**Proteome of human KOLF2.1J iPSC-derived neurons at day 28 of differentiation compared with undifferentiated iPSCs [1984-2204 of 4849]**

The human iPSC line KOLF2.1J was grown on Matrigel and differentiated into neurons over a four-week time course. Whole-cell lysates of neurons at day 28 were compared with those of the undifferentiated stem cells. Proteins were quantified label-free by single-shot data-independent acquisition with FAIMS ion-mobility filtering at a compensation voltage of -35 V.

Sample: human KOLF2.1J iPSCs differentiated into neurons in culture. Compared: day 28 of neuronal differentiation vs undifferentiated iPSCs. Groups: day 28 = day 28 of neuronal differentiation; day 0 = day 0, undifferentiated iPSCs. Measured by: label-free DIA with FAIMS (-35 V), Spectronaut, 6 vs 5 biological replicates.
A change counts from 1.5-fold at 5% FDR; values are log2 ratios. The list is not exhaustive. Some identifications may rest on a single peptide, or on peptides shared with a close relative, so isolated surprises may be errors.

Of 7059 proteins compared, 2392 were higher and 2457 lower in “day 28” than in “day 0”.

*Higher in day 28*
SLC25A36 [Q96CQ1]: +2.2, 6/6 agree; KLC2 [Q9H0B6]: +2.2, 6/6 agree; FAAH [O00519]: +2.2, 6/6 agree; NAPG [Q99747]: +2.2, 6/6 agree; SRSF12 [Q8WXF0]: +2.2, 6/6 agree; HK1 [P19367]: +2.2, 6/6 agree; OSBPL5 [Q9H0X9]: +2.2, 6/6 agree; AAK1 [Q2M2I8]: +2.2, 6/6 agree; FCHSD2 [E9PG19]: +2.2, 6/6 agree; RTN4RL2 [Q86UN3]: +2.2, 6/6 agree; RAB24 [Q969Q5]: +2.2, 6/6 agree; PRKRA [O75569]: +2.2, 6/6 agree; TAPT1 [Q6NXT6]: +2.2, 6/6 agree.
PRKCA [P17252]: +2.2, 6/6 agree; CCDC93 [Q567U6]: +2.2, 6/6 agree; TAOK2 [Q9UL54]: +2.2, 6/6 agree; SDSL [Q96GA7]: +2.2, 6/6 agree; PCDH8 [O95206]: +2.2, 6/6 agree; CNNM2 [Q9H8M5]: +2.2, 6/6 agree; CNTNAP5 [Q8WYK1]: +2.2, 6/6 agree; TTC9 [Q92623]: +2.2, 6/6 agree; VGF [O15240]: +2.2, 6/6 agree; PPP1R21 [Q6ZMI0]: +2.2, 6/6 agree; MET [P08581]: +2.2, 6/6 agree; CLASP2 [E3W994]: +2.2, 6/6 agree; CDC42BPA [Q5VT25]: +2.2, 6/6 agree.
CD81 [P60033]: +2.2, 6/6 agree; TTC7B [Q86TV6]: +2.2, 6/6 agree; RLIM [Q9NVW2]: +2.2, 6/6 agree; NCS1 [P62166]: +2.2, 6/6 agree; KIF3A [Q9Y496]: +2.2, 6/6 agree; STK39 [Q9UEW8]: +2.1, 6/6 agree; CAMKV [Q8NCB2]: +2.1, 6/6 agree; TRAPPC14 [Q8WVR3]: +2.1, 6/6 agree; TTC28 [Q96AY4]: +2.1, 6/6 agree; ST6GAL1 [P15907]: +2.1, 4/4 agree; SEMA7A [O75326]: +2.1, 6/6 agree; CABLES2 [Q9BTV7]: +2.1, 6/6 agree; MON1A [Q86VX9]: +2.1, 6/6 agree.
KLHL22 [Q53GT1]: +2.1, 6/6 agree; ERC1 [Q8IUD2]: +2.1, 6/6 agree; PEBP1 [P30086]: +2.1, 6/6 agree; PLEKHA6 [A0A1B0GUN5]: +2.1, 6/6 agree; HRAS [P01112]: +2.1, 6/6 agree; CHD3 [Q12873]: +2.1, 6/6 agree; COG7 [P83436]: +2.1, 6/6 agree; MOCOS [Q96EN8]: +2.1, 2/2 agree; EPB41L4A [Q9HCS5]: +2.1, 6/6 agree; TUBB4A [P04350]: +2.1, 6/6 agree; LNPEP [Q9UIQ6]: +2.1, 5/5 agree; HECW2 [Q9P2P5]: +2.1, 6/6 agree; VPS26B [Q4G0F5]: +2.1, 6/6 agree.
SERINC3 [Q13530]: +2.1, 6/6 agree; MEAK7 [Q6P9B6]: +2.1, 6/6 agree; RAB30 [Q15771]: +2.1, 6/6 agree; FRMD5 [Q7Z6J6]: +2.1, 6/6 agree; KPNA5 [O15131]: +2.1, 6/6 agree; RAB8B [Q92930]: +2.1, 6/6 agree; LYPLA2 [O95372]: +2.1, 6/6 agree; TNC [P24821]: +2.1, 4/4 agree; NOVA2 [Q9UNW9]: +2.1, 6/6 agree; BLMH [Q13867]: +2.1, 6/6 agree; DPP7 [Q9UHL4]: +2.1, 6/6 agree; NAP1L5 [Q96NT1]: +2.1, 6/6 agree; CEP170 [Q5SW79]: +2.1, 6/6 agree.
ROBO1 [Q9Y6N7]: +2.1, 6/6 agree; NPTN [Q9Y639]: +2.1, 6/6 agree; CMAS [Q8NFW8]: +2.1, 6/6 agree; ATP1A2 [P50993]: +2.1, 6/6 agree; PFKM [P08237]: +2.1, 6/6 agree; NETO2 [Q8NC67]: +2.1, 6/6 agree; CAB39L [Q9H9S4]: +2.1, 6/6 agree; RAB35 [Q15286]: +2.1, 6/6 agree; CHN1 [P15882]: +2.1, 6/6 agree; FYTTD1 [Q96QD9]: +2.1, 6/6 agree; AP2A2 [O94973]: +2.1, 6/6 agree; BARGIN [Q6ZT62]: +2.1, 6/6 agree; GOT1 [P17174]: +2.1, 6/6 agree.
ABL2 [P42684]: +2.1, 6/6 agree; PACC1 [Q9H813]: +2.1, 6/6 agree; ASL [P04424]: +2.1, 6/6 agree; IQSEC1 [Q6DN90]: +2.1, 6/6 agree; SLC27A4 [Q6P1M0]: +2.1, 6/6 agree; RAP2C [Q9Y3L5]: +2.1, 6/6 agree; FAM83E [Q2M2I3]: +2.1, 6/6 agree; DLG4 [P78352]: +2.1, 6/6 agree; MMP16 [P51512]: +2.1, 6/6 agree; VDAC3 [Q9Y277]: +2.1, 6/6 agree; ELMOD2 [Q8IZ81]: +2.1, 6/6 agree; PEX11B [O96011]: +2.1, 6/6 agree; NAT1 [P18440]: +2.1, 6/6 agree.
PCBD2 [Q9H0N5]: +2.1, 6/6 agree; PPIP5K2 [O43314]: +2.0, 6/6 agree; ADD1 [E7ENY0]: +2.0, 6/6 agree; DLGAP4 [Q9Y2H0]: +2.0, 6/6 agree; PDPK1 [O15530]: +2.0, 6/6 agree; SHTN1 [A0MZ66]: +2.0, 6/6 agree; DOCK2 [Q92608]: +2.0, 5/5 agree; ADSS1 [Q8N142]: +2.0, 6/6 agree; PPP1R18 [Q6NYC8]: +2.0, 6/6 agree; MYCBP2 [O75592]: +2.0, 6/6 agree; ATP6V1C1 [P21283]: +2.0, 6/6 agree; TRAPPC9 [Q96Q05]: +2.0, 6/6 agree; RNASEL [Q05823]: +2.0, 6/6 agree.
JMJD7 [P0C870]: +2.0, 6/6 agree; ME1 [P48163]: +2.0, 6/6 agree; CAP2 [P40123]: +2.0, 6/6 agree; DCHS1 [Q96JQ0]: +2.0, 6/6 agree; DMWD [Q09019]: +2.0, 6/6 agree; ARPC5 [O15511]: +2.0, 5/5 agree.

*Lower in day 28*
PALM2AKAP2 [Q9Y2D5]: -1.7, 6/6 agree; RNASEH2B [Q5TBB1]: -1.7, 3/3 agree; USP10 [Q14694]: -1.7, 6/6 agree; DNAJC9 [Q8WXX5]: -1.7, 6/6 agree; AK4 [P27144]: -1.7, 6/6 agree; WDR59 [Q6PJI9]: -1.7, 5/6 agree; TTC1 [Q99614]: -1.7, 5/5 agree; POLR2A [P24928]: -1.7, 6/6 agree; RSRC1 [Q96IZ7]: -1.7, 6/6 agree; TELO2 [Q9Y4R8]: -1.7, 6/6 agree; ECD [O95905]: -1.7, 4/4 agree; TRMT1L [Q7Z2T5]: -1.7, 6/6 agree; REXO4 [Q9GZR2]: -1.7, 6/6 agree; UROD [P06132]: -1.7, 6/6 agree; LRIG1 [Q96JA1]: -1.7, 6/6 agree; CFDP1 [Q9UEE9]: -1.7, 6/6 agree; YTHDF2 [Q9Y5A9]: -1.7, 6/6 agree.
CDK5RAP1 [Q96SZ6]: -1.7, 4/4 agree; MRPL42 [Q9Y6G3]: -1.7, 5/5 agree; GPN1 [Q9HCN4]: -1.7, 6/6 agree; TMTC3 [Q6ZXV5]: -1.7, 6/6 agree; DHX8 [Q14562]: -1.7, 6/6 agree; RPSA [P08865]: -1.7, 6/6 agree; UBE2E1 [P51965]: -1.7, 6/6 agree; NFKBIB [Q15653]: -1.7, 4/4 agree; GSN [P06396]: -1.7, 6/6 agree; DHX16 [O60231]: -1.7, 6/6 agree; MLH1 [P40692]: -1.7, 6/6 agree; NIP7 [Q9Y221]: -1.7, 6/6 agree; XRCC4 [Q13426]: -1.7, 6/6 agree; LIMD1 [Q9UGP4]: -1.7, 6/6 agree; EPHA2 [P29317]: -1.7, 3/3 agree; NUFIP2 [Q7Z417]: -1.7, 6/6 agree; RSL1D1 [O76021]: -1.7, 6/6 agree.
MED14 [O60244]: -1.7, 6/6 agree; VASP [P50552]: -1.7, 6/6 agree; LMNA [P02545]: -1.7, 6/6 agree; ILK [Q13418]: -1.7, 6/6 agree; QRICH1 [Q2TAL8]: -1.7, 3/3 agree; PIR [O00625]: -1.7, 3/3 agree; RPL23A [P62750]: -1.7, 6/6 agree; PSAT1 [Q9Y617]: -1.7, 6/6 agree; HSPB1 [P04792]: -1.7, 6/6 agree; PBXIP1 [Q96AQ6]: -1.7, 6/6 agree; CNOT7 [Q9UIV1]: -1.7, 6/6 agree; TASOR2 [Q5VWN6]: -1.7, 5/5 agree; MAP2K3 [P46734]: -1.7, 6/6 agree; TXLNG [Q9NUQ3]: -1.7, 6/6 agree; SZT2 [Q5T011]: -1.7, 2/2 agree; SCAMP2 [O15127]: -1.7, 6/6 agree; DROSHA [Q9NRR4]: -1.7, 6/6 agree.
NOMO3/NOMO2 [P69849]: -1.7, 6/6 agree; EIF3A [Q14152]: -1.7, 6/6 agree; RRP1B [Q14684]: -1.7, 6/6 agree; MTMR12 [Q9C0I1]: -1.7, 6/6 agree; POLR3A [O14802]: -1.7, 6/6 agree; EIF3I [Q13347]: -1.7, 6/6 agree; RANGAP1 [P46060]: -1.7, 6/6 agree; ARAF [P10398]: -1.7, 4/4 agree; NLE1 [Q9NVX2]: -1.7, 6/6 agree; TBC1D15 [Q8TC07]: -1.7, 6/6 agree; MAEA [Q7L5Y9]: -1.7, 4/4 agree; SWAP70 [Q9UH65]: -1.7, 2/2 agree; PCID2 [Q5JVF3]: -1.7, 3/3 agree; SRA1 [Q9HD15]: -1.7, 2/2 agree; PRRC2C [E7EPN9]: -1.7, 6/6 agree; DDX3Y [O15523]: -1.7, 6/6 agree; WDCP [Q9H6R7]: -1.7, 6/6 agree.
CACHD1 [Q5VU97]: -1.7, 2/2 agree; MPHOSPH10 [O00566]: -1.7, 6/6 agree; NHP2 [Q9NX24]: -1.7, 6/6 agree; ZC3HC1 [Q86WB0]: -1.7, 6/6 agree; SELENOH [Q8IZQ5]: -1.7, 6/6 agree; NDC1 [Q9BTX1]: -1.7, 6/6 agree; GPC3 [P51654]: -1.7, 5/5 agree; CHMP2A [O43633]: -1.7, 6/6 agree; ZGPAT [Q8N5A5]: -1.7, 6/6 agree; CCDC88C [Q9P219]: -1.7, 6/6 agree; POLE [Q07864]: -1.7, 5/5 agree; CSE1L [P55060]: -1.7, 6/6 agree; ANAPC7 [Q9UJX3]: -1.6, 6/6 agree; RPUSD3 [Q6P087]: -1.6, 6/6 agree; CDC40 [O60508]: -1.6, 6/6 agree; ACTN1 [P12814]: -1.6, 6/6 agree; SLC7A3 [Q8WY07]: -1.6, 6/6 agree.
SMARCA5 [O60264]: -1.6, 6/6 agree; SOX3 [P41225]: -1.6, 6/6 agree; THOC3 [Q96J01]: -1.6, 4/4 agree; HMGA1 [P17096]: -1.6, 6/6 agree; METTL14 [Q9HCE5]: -1.6, 6/6 agree; SMARCE1 [Q969G3]: -1.6, 6/6 agree; LTA4H [P09960]: -1.6, 6/6 agree; UTP11 [Q9Y3A2]: -1.6, 6/6 agree; RBM33 [Q96EV2]: -1.6, 6/6 agree; SLC44A1 [Q8WWI5]: -1.6, 5/5 agree; H3BNC9 (Cytoplasmic polyadenylation element-binding protein 1): -1.6, 6/6 agree; VPS72 [Q15906]: -1.6, 2/2 agree; BLOC1S6 [Q9UL45]: -1.6, 2/2 agree; IPO5 [O00410]: -1.6, 6/6 agree; PPP4R4 [Q6NUP7]: -1.6, 3/3 agree; UBAC2 [Q8NBM4]: -1.6, 6/6 agree; DDX42 [Q86XP3]: -1.6, 6/6 agree.
WFS1 [O76024]: -1.6, 5/5 agree; GLMN [Q92990]: -1.6, 6/6 agree; RPL18 [Q07020]: -1.6, 6/6 agree; PAN3 [Q58A45]: -1.6, 3/3 agree; RCC1 [P18754]: -1.6, 6/6 agree; CCDC25 [Q86WR0]: -1.6, 6/6 agree; CLIC4 [Q9Y696]: -1.6, 6/6 agree; HMBS [P08397]: -1.6, 6/6 agree; NCOR2 [Q9Y618]: -1.6, 4/5 agree.